Small molecules identified in thyme by LC-MS/MS

Thyme is an aromatic herb of the mint family, used fresh or dried. A frozen sample was extracted with ethanol and analysed by reverse-phase liquid chromatography with positive-mode tandem mass spectrometry. Compounds were named by matching fragment spectra to libraries.

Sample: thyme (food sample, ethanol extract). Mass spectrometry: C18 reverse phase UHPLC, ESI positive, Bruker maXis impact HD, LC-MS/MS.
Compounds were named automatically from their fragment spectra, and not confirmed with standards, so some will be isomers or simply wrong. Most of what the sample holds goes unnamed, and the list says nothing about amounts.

- 12-Hydroxyjasmonic acid
- Antheraxanthin
- Phenylalanine
- Riboflavin
- Sakuranetin

The identifications are typical of leaf tissue. They include the xanthophyll antheraxanthin, riboflavin, the flavanone sakuranetin and a hydroxylated jasmonate.